**Proteome of chicken bursa of Fabricius 7 days after reticuloendotheliosis virus infection [1-214 of 5572]**

Specific-pathogen-free chickens were infected with reticuloendotheliosis virus, and their bursa of Fabricius was collected 7 days later. The virus is an avian type C retrovirus that causes immunosuppression, runting and lymphoma. The bursa is the organ where chicken B cells develop and mature. Whole-tissue protein extracts were labelled with tandem mass tags and measured by fractionated LC-MS/MS.

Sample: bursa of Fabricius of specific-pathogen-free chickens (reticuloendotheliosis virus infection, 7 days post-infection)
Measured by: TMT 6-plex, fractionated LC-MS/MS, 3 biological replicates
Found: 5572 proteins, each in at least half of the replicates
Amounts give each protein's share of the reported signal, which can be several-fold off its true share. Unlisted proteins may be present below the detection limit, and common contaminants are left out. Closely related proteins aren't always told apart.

1. Serum albumin (ALB) [A0A1D5NW68] | 0.39%
2. FHA domain-containing protein (MKI67) [R4GLV4] | 0.37%
3. Talin-1 (TLN1) [P54939] | 0.36%
4. Myosin-9 (MYH9) [P14105] | 0.36%
5. Filamin B(predicted) (FLNB) [A0A3Q2U9M2] | 0.34%
6. Myosin-11 (MYH11) [P10587] | 0.29%
7. Dynein cytoplasmic 1 heavy chain 1 (DYNC1H1) [F1NKL4] | 0.29%
8. Spectrin beta chain (SPTBN1) [A0A1D5P797] | 0.28%
9. Heat shock cognate 71 kDa protein (HSPA8) [A0A1D5PFJ6] | 0.27%
10. Elongation factor 2 (EEF2) [Q90705] | 0.27%
11. Desmoplakin (DSP) [E1BWI0] | 0.24%
12. Histone H2B 8 (H2B-VIII/H2B-V/H2B-I) [Q9PSW9] | 0.23%
13. Endoplasmic reticulum chaperone BiP (HSPA5) [Q90593] | 0.22%
14. Fibronectin (FN1) [P11722] | 0.21%
15. Elongation factor 1-alpha 1 (EEF1A) [Q90835] | 0.21%
16. DNA topoisomerase 2 (TOP2A) [A0A1D5P1T6] | 0.21%
17. Clathrin heavy chain (CLTC) [F1NW23] | 0.21%
18. Heat shock protein HSP 90-alpha (HSP90AA1) [P11501] | 0.21%
19. Ovotransferrin (P02789) | 0.2%
20. Kinectin (KTN1) [Q90631] | 0.2%
21. Glutamyl-prolyl-tRNA synthetase 1(predicted) (EPRS) [A0A3Q2TSP8] | 0.19%
22. Nucleolin (NCL) [P15771] | 0.19%
23. Translocated promoter region, nuclear basket protein (TPR) [E1BYQ6] | 0.19%
24. Pre-mRNA processing factor 8 (PRPF8) [E1BZT5] | 0.19%
25. Vigilin (HDLBP) [P81021] | 0.19%
26. Actin, cytoplasmic 2 (ACTG1/ACTB) [Q5ZMQ2] | 0.18%, detected in 2 of 3
27. Tubulin alpha-1A chain (TUBA1A) [P02552] | 0.18%
28. Splicing factor proline and glutamine rich (SFPQ) [A0A1D5P8I3] | 0.18%
29. Protein disulfide-isomerase A3 (PDIA3) [Q8JG64] | 0.18%
30. Protein-glutamine gamma-glutamyltransferase 2 (TGM2) [Q01841] | 0.17%
31. Heterogeneous nuclear ribonucleoprotein M(predicted) (HNRNPM) [Q5ZL80] | 0.17%
32. Sodium/potassium-transporting ATPase subunit alpha (ATP1A1) [A0A1D5PU80] | 0.17%
33. Heterogeneous nuclear ribonucleoprotein U (HNRNPU) [F1NSP8] | 0.17%
34. Heparan sulfate proteoglycan 2 (HSPG2) [A0A1L1RJ69] | 0.17%
35. Poly [ADP-ribose] polymerase 1 (PARP1) [P26446] | 0.17%
36. Structural maintenance of chromosomes protein (SMC3) [Q8AWB8] | 0.16%
37. DNA topoisomerase I (TOP1) [R4GM79] | 0.16%
38. DEAD-box helicase 17 (DDX17) [A0A1D5PD32] | 0.16%
39. Lamin-B2 (LMNB2) [P14732] | 0.16%
40. Type II alpha-keratin IIA (KRT5) [Q6PVZ5] | 0.15%
41. Large ribosomal subunit protein uL18 (RPL5) [P22451] | 0.15%
42. Proline rich coiled-coil 2C (PRRC2C) [A0A3Q2U5P0] | 0.15%
43. Eukaryotic translation initiation factor 3 subunit A (EIF3A) [E1BSS3] | 0.15%
44. Stress-70 protein, mitochondrial (HSPA9) [Q5ZM98] | 0.15%
45. 60S ribosomal protein L3(predicted) (RPL3) [Q5ZJZ2] | 0.15%
46. Phosphoglycerate kinase (PGK) [P51903] | 0.15%
47. Collagen alpha-3(VI) chain (COL6A3) [P15989] | 0.15%
48. Microtubule actin crosslinking factor 1 (MACF1) [E1C245] | 0.15%
49. Eukaryotic translation initiation factor 4 gamma 1 (EIF4G1) [A0A1D5P6I5] | 0.14%
50. Structural maintenance of chromosomes protein 2 (SMC2) [Q90988] | 0.14%
51. Alpha-enolase (ENO1) [P51913] | 0.14%
52. Heat shock protein family A (Hsp70) member 4 like(predicted) (HSPA4L) [F1NC26] | 0.14%
53. DNA mismatch repair protein Msh6 (MSH6) [E1BYJ2] | 0.14%
54. Hypoxia up-regulated protein 1 (HYOU1) [Q5ZLK7] | 0.14%
55. Structural maintenance of chromosomes protein (SMC4) [F1NDN4] | 0.14%
56. Nuclear protein matrin 3 (MATR3) [Q8UWC5] | 0.13%
57. Malate dehydrogenase (MDH2) [E1BVT3] | 0.13%
58. Desmin (DES) [P02542] | 0.13%
59. Nuclear mitotic apparatus protein(predicted) (NUMA1) [R4GLW9] | 0.13%
60. Coatomer subunit alpha (COPA) [H9L3L2] | 0.13%
61. UPF1 RNA helicase and ATPase (UPF1) [E1C0J4] | 0.13%
62. DNA helicase (MCM2) [F1NB20] | 0.13%
63. WD repeat-containing protein 1 (WDR1) [F1NRI3] | 0.13%
64. Vimentin (VIM) [P09654] | 0.13%
65. High mobility group protein B2 (HMGB2) [P26584] | 0.13%
66. Fatty acid synthase (FASN) [P12276] | 0.13%
67. Triosephosphate isomerase (TPI1) [P00940] | 0.13%
68. Keratin, type I cytoskeletal 19 (KRT19) [O93256] | 0.13%
69. Lamin-B1 (LMNB1) [F1NAM2] | 0.12%
70. Nucleoporin 210 (NUP210) [F1NZB4] | 0.12%
71. Spectrin alpha chain, non-erythrocytic 1 (SPTAN1) [P07751] | 0.12%
72. Pyruvate kinase (PKLR) [F1NW43] | 0.12%
73. Rab GDP dissociation inhibitor (GDI1) [F1NCZ2] | 0.12%
74. Histone H1.11R (HIST1H111R) [P08288] | 0.12%
75. Heat shock protein family A (Hsp70) member 4 (HSPA4) [A0A1D5PPF8] | 0.12%
76. Ovoinhibitor (SPINK5) [P10184] | 0.12%
77. Ovostatin (Fragment)(predicted) (OVSTL) [F1NEW8] | 0.12%
78. DNA helicase (MCM4) [E1C2U4] | 0.12%
79. Adenylyl cyclase-associated protein (CAP1) [A0A1D5Q032] | 0.12%
80. Cytoskeleton-associated protein 5(predicted) (CKAP5) [A0A3Q2U985] | 0.12%
81. BRO1 domain-containing protein (PDCD6IP) [A0A1D5PLK6] | 0.12%
82. Ubiquitin carboxyl-terminal hydrolase 7 (USP7) [Q6U7I1] | 0.12%
83. Splicing factor 3b subunit 1 (SF3B1) [E1C2C3] | 0.12%
84. Calreticulin (CALR) [A0A1D5P0U5] | 0.12%
85. Endoplasmin (HSP90B1) [P08110] | 0.12%
86. ATP-citrate synthase (ACLY) [A0A1D5PSE5] | 0.12%
87. Synaptotagmin binding cytoplasmic RNA interacting protein(predicted) (SYNCRIP) [A0A3Q2UAF8] | 0.12%
88. Moesin (MSN) [A0A1D5NYK7] | 0.11%
89. DNA replication licensing factor MCM3 (MCM3) [Q5ZMN2] | 0.11%
90. Myosin light chain kinase, smooth muscle (Mylk) [P11799] | 0.11%
91. Succinyl-CoA:3-ketoacid-coenzyme A transferase (OXCT1) [F1N9Z7] | 0.11%
92. Eukaryotic translation initiation factor 3 subunit B (EIF3B) [A0A1D5PW68] | 0.11%
93. Lamin-A (LMNA) [P13648] | 0.11%
94. Destrin (DSTN) [P18359] | 0.11%
95. Protein disulfide-isomerase A4 (PDIA4) [A0A1D5PWP7] | 0.11%
96. DEAD-box helicase 3,X-linked(predicted) (DDX3X) [A0A3Q2U0S7] | 0.11%
97. IQ motif containing GTPase activating protein 1 (IQGAP3) [A0A1D5PIZ8] | 0.11%
98. DNA helicase (MCM5) [Q5ZKL0] | 0.11%
99. Rib_recp_KP_reg domain-containing protein (RRBP1) [F1P0K1] | 0.11%
100. Aconitate hydratase, mitochondrial (ACO2) [Q5ZMW1] | 0.11%
101. Inositol polyphosphate-5-phosphatase D (INPP5D) [A0A1D5PDW6] | 0.11%
102. 40S ribosomal protein S3a (RPS3A) [F2Z4K7] | 0.11%
103. Prolyl endopeptidase(predicted) (PREP) [F1NUS2] | 0.11%
104. CD166 antigen (ALCAM) [P42292] | 0.11%
105. Heterogeneous nuclear ribonucleoprotein R(predicted) (HNRNPR) [E1BZR1] | 0.11%
106. AP-2 complex subunit alpha (AP2A2) [A0A1D5NV94] | 0.11%
107. Far upstream element binding protein 1(predicted) (FUBP1) [A0A1L1RSJ8] | 0.11%
108. Bromodomain adjacent to zinc finger domain 1B (BAZ1B) [A0A1D5PYB8] | 0.11%
109. Splicing factor 3b subunit 3 (SF3B3) [A0A1D6UPS9] | 0.11%
110. Dedicator of cytokinesis 2 (DOCK2) [E1BR42] | 0.11%
111. DEAD-box helicase 46 (DDX46) [E1BSC0] | 0.11%
112. Protein disulfide-isomerase (P4HB) [P09102] | 0.1%
113. Cysteine and glycine-rich protein 1 (CSRP1) [P67966] | 0.1%
114. Dolichyl-diphosphooligosaccharide--protein glycosyltransferase subunit 1 (RPN1) [E1C0F1] | 0.1%
115. Thyroid hormone receptor associated protein 3(predicted) (THRAP3) [F1NY54] | 0.1%
116. Non-POU domain containing, octamer-binding, transcript variant X2 (Fragment)(predicted) (NONO) [Q5ZIZ5] | 0.1%
117. Fibrillin 1 (FBN1) [F1NII7] | 0.1%
118. Sister chromatid cohesion protein PDS5 homolog A (PDS5A) [Q5F3V3] | 0.1%
119. STE20 like kinase (SLK) [A0A3Q3A6H4] | 0.1%
120. Dihydropyrimidinase-related protein 2 (DPYSL2) [Q90635] | 0.1%
121. USP domain-containing protein (USP9Y) [E1BWJ5] | 0.1%
122. Coatomer subunit beta (COPB2) [A0A1L1RUT1] | 0.1%
123. Alpha-actinin-4 (ACTN4) [Q90734] | 0.1%
124. DEAD-box helicase 5(predicted) (DDX5) [A0A3S5ZPN3] | 0.1%
125. Methylenetetrahydrofolate dehydrogenase, cyclohydrolase and formyltetrahydrofolate synthetase 1(predicted) (MTHFD1) [F1NMC3] | 0.1%
126. Tyrosine-protein kinase CSK (CSK) [P41239] | 0.1%
127. Nonmuscle myosin heavy chain (MYH10) [Q789A4] | 0.1%
128. CAP-Gly domain-containing linker protein 1 (CLIP1) [O42184] | 0.1%
129. Major vault protein (MVP) [Q5ZMI4] | 0.099%
130. Sarcoplasmic/endoplasmic reticulum calcium ATPase 3 (ATP2A3) [Q9YGL9] | 0.099%
131. ATP synthase F(1) complex catalytic subunit beta, mitochondrial (ATP5F1B) [Q5ZLC5] | 0.099%
132. Coatomer subunit delta (ARCN1) [Q5ZL57] | 0.099%
133. Transitional endoplasmic reticulum ATPase(predicted) (LOC430766) [Q5ZMU9] | 0.099%
134. Lymphocyte cytosolic protein 1(predicted) (LCP1) [Q5ZLW0] | 0.098%
135. Histone H4 type VIII (H4-VIII/H4-I) [P70081] | 0.098%
136. Calponin-1 (CNN1) [P26932] | 0.097%
137. Fructose-bisphosphate aldolase (ALDOC) [R4GM10] | 0.097%
138. Hydroxyacyl-CoA dehydrogenase trifunctional multienzyme complex subunit alpha(predicted) (HADHA) [F1NI29] | 0.097%
139. Nicotinamide nucleotide transhydrogenase (NNT) [E1C6A1] | 0.097%
140. AP complex subunit beta (AP2B1) [A0A1D5P7Y8] | 0.096%
141. Polyadenylate-binding protein (PABPC1) [A0A1D5NYB2] | 0.096%
142. 6-phosphogluconate dehydrogenase, decarboxylating (PGD) [Q5ZIZ0] | 0.095%
143. Family with sequence similarity 120A (FAM120C) [A0A1D5NVZ1] | 0.095%
144. KH type-2 domain-containing protein (RPS3) [F1NPA9] | 0.094%
145. Acyl-CoA dehydrogenase family member 9(predicted) (ACAD9) [F1NEF6] | 0.094%
146. Peptidylprolyl isomerase (FKBP4) [F1NIM4] | 0.094%
147. Integrin beta (ITGB2) [F1NM67] | 0.094%
148. Alpha-actinin-1 (ACTN1) [P05094] | 0.093%
149. CCR4-NOT transcription complex subunit 1 isoform C(predicted) (CNOT1) [E1C1B8] | 0.092%
150. S5 DRBM domain-containing protein (RPS2) [E1C4M0] | 0.092%
151. Ribosomal protein L23a (RPL23A) [E1BS06] | 0.091%
152. Coronin (CORO1C) [Q5ZI60] | 0.091%
153. FACT complex subunit SSRP1 (SSRP1) [Q04678] | 0.091%
154. Aminopeptidase (ERAP1) [A0A1L1RVF4] | 0.091%
155. Thymopoietin isoform x1(predicted) (TMPO) [A0A1L1RX46] | 0.09%
156. Serpin H1 (SERPINH1) [P13731] | 0.09%
157. Laminin subunit gamma 1 (LAMC1) [A0A3Q2UAJ4] | 0.09%
158. DNA damage-binding protein 1 (DDB1) [Q805F9] | 0.09%
159. Heterogeneous nuclear ribonucleoprotein A2/B1(predicted) (HNRNPA2B1) [A0A3Q2U3U3] | 0.09%
160. Peroxiredoxin-1 (PRDX1) [P0CB50] | 0.09%
161. Heterogeneous nuclear ribonucleoprotein A3 (HNRNPA3) [E1BZE6] | 0.089%
162. von Willebrand factor(predicted) (VWF) [A0A1D5P722] | 0.088%
163. Cadherin 17(predicted) (CDH17) [A0A1D5NVS2] | 0.088%
164. Sister chromatid cohesion protein PDS5 homolog B (PDS5B) [Q5F3U9] | 0.088%
165. RAN binding protein 2(predicted) (LOC776067) [A0A1L1RLU5] | 0.088%
166. AA_TRNA_LIGASE_II_ALA domain-containing protein (AARS) [F1P5J5] | 0.087%
167. Kinesin family member 15 (KIF15) [A0A1D5P401] | 0.087%
168. TGc domain-containing protein (TGM4) [A0A1D5P5P9] | 0.087%
169. Serine/arginine-rich splicing factor 1 (SRSF1) [Q5ZML3] | 0.087%
170. Aspartate aminotransferase, mitochondrial (GOT2) [P00508] | 0.087%
171. Eukaryotic initiation factor 4A-II (EIF4A2) [Q8JFP1] | 0.086%
172. Transgelin 2 (IGSF9) [A0A1D5PDK5] | 0.086%
173. Calnexin(predicted) (CANX) [A0A1D5PF08] | 0.085%
174. T-complex protein 1 subunit theta (CCT8) [F1NEF2] | 0.085%
175. Isocitrate dehydrogenase (IDH2) [A0A1D5P8I7] | 0.084%
176. Interleukin enhancer-binding factor 3 (Fragment)(predicted) (ILF3) [A0A3Q2TRP9] | 0.084%
177. Coatomer subunit beta (COPB1) [Q5ZIA5] | 0.084%
178. PDZ domain-containing protein (AHNAK2) [E1BUP8] | 0.084%
179. Tr-type G domain-containing protein (EIF5B) [E1BVP1] | 0.084%
180. DNA helicase (MCM6) [Q5ZKR8] | 0.084%
181. Rho GDP dissociation inhibitor alpha(predicted) (ARHGDIA) [F1P3P3] | 0.084%
182. Transcription elongation regulator 1 (TCERG1) [A0A1D5NTY1] | 0.083%
183. RNA-splicing ligase RtcB homolog (RTCB) [F1NYI3] | 0.083%
184. 60S ribosomal protein L6 (RPL6) [Q8UWG7] | 0.083%
185. Heterogeneous nuclear ribonucleoprotein A/B (Fragment)(predicted) (HNRNPAB) [A0A1D5NX25] | 0.082%
186. Tyrosine-protein phosphatase non-receptor type (LOC419429) [A0A1L1RU24] | 0.082%
187. Large ribosomal subunit protein eL8 (RPL7A) [P32429] | 0.082%
188. Isoleucyl-tRNA synthetase (IARS) [A0A3Q2UG33] | 0.082%
189. Golgi apparatus protein 1 (GLG1) [Q02391] | 0.082%
190. Scinderin (SCIN) [Q5ZIV9] | 0.082%
191. Lysine--tRNA ligase (KARS) [F1NE72] | 0.081%
192. Phosphoglucomutase 2(predicted) (PGM2) [A0A1D5NV65] | 0.081%
193. Transketolase (TKTL1) [F1P1A5] | 0.081%
194. Small ribosomal subunit protein eS4 (RPS4) [P47836] | 0.081%
195. Protein kinase C and casein kinase substrate in neurons protein 2 (PACSIN2) [E1C007] | 0.081%
196. BRM protein(predicted) (SMARCA2) [A0A1D5PC01] | 0.08%
197. Laminin subunit alpha 5 (LAMA5) [F1NZZ2] | 0.08%
198. Peptidylprolyl isomerase D (PPID) [E1BXG9] | 0.08%
199. SWI/SNF related, matrix associated, actin dependent regulator of chromatin, subfamily a, member 5 (SMARCA5) [A0A3S5ZP89] | 0.08%
200. DNA (cytosine-5)-methyltransferase (DNMT1) [A0A1D5PU01] | 0.079%
201. Kinesin-like protein (KIF5B) [E1C3A1] | 0.079%
202. Peptidase_M24 domain-containing protein (PA2G4) [A0A1D5P7C6] | 0.079%
203. Insulin-like growth factor 2 mRNA-binding protein 3 (IGF2BP3) [Q5ZLP8] | 0.078%
204. Gelsolin (GSN) [A0A1D5PH32] | 0.078%
205. ATP-dependent RNA helicase DDX1 (DDX1) [Q90WU3] | 0.078%
206. Heterogeneous nuclear ribonucleoprotein K (HNRNPK) [Q5ZIQ3] | 0.078%
207. DNA mismatch repair protein (MSH2) [F1NV33] | 0.078%
208. LisH domain-containing protein (TCOF1) [F1NRG3] | 0.078%
209. Heterogeneous nuclear ribonucleoprotein H1-like protein (HNRNPH2) [Q6WNG8] | 0.077%
210. Lens epithelium-derived growth factor (PSIP1) [Q5XXA9] | 0.077%
211. RUN and FYVE domain containing 1(predicted) (RUFY1) [A0A1D5PYE9] | 0.077%
212. Far upstream element-binding protein 2 (KHSRP) [Q8UVD9] | 0.077%
213. LIM domain and actin binding 1 (LIMA1) [A0A3Q3B025] | 0.077%
214. Aldehyde dehydrogenase 7 family member A1 (ALDH7A1) [E1C4W4] | 0.077%

Cell-cycle proteins such as MKI67 and DNA topoisomerase 2 (TOP2A) rank high, in keeping with the rapidly dividing B-cell precursors of the bursal follicles. Serum albumin and ovotransferrin, which serves as serum transferrin in chickens, come from blood held in the tissue. Ranking by summed reporter intensity tends to favour very large proteins, such as talin, filamin and cytoplasmic dynein, over small abundant ones.